PMS2P11 Putative postmeiotic segregation increased 2-like protein 11, Homo sapiens

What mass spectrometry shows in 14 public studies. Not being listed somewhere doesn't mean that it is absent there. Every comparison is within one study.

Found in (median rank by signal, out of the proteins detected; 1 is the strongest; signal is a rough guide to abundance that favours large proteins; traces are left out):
MOLM-13 cells — rank 4400 of 6600 (2 studies, 2400 to 6400)
A549 cells — rank 5500 of 9400 (2 studies, 4400 to 6600)
H441 cells — rank 5100 of 7700 (2 studies, 4900 to 5300)
MIA PaCa-2 cells — rank 5400 of 8600 (1 study)
SW1463 cells — rank 5700 of 8600 (1 study)
iPSC-derived macrophages — rank 6000 of 9100 (1 study)

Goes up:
FBL knockdown vs scrambled control, 96 h — cultured human cells — 1.5-fold (n=3)
PLXNB2 siRNA knockdown vs control siRNA, both as clusters — human MDA-MB-231 breast cancer cells — 1.8-fold (n=3)

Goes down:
TGFB1 (10 ng/mL, 48 h) vs untreated — human HCCLM3 hepatocellular carcinoma cells — 1.8-fold (n=3)
day 3 of neuronal differentiation vs undifferentiated iPSCs — human KOLF2.1J iPSCs differentiated into neurons in culture — 1.9-fold (n=5)
day 7 of neuronal differentiation vs undifferentiated iPSCs — human KOLF2.1J iPSCs differentiated into neurons in culture — 2.8-fold (n=5)
day 10 of neuronal differentiation vs undifferentiated iPSCs — human KOLF2.1J iPSCs differentiated into neurons in culture — 4.3-fold (n=5)
day 14 of neuronal differentiation vs undifferentiated iPSCs — human KOLF2.1J iPSCs differentiated into neurons in culture — 5.7-fold (n=5); this study has 2 more such comparisons
imatinib-resistant ImR vs parental K562, both drug-free — human K562 chronic myeloid leukemia cells and their imatinib-resistant derivative ImR — 1.7-fold (n=4)
LNCaP prostate cancer cells vs benign RWPE-1 cells, both in MEM — human LNCaP prostate cancer cells vs human RWPE-1 benign prostate epithelial cells — quantified only in RWPE-1 MEM (n=3)

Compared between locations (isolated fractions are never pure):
immortalized HCMEC/D3 cells vs primary HBMVEC — Homo sapiens — 6.3-fold higher (n=3)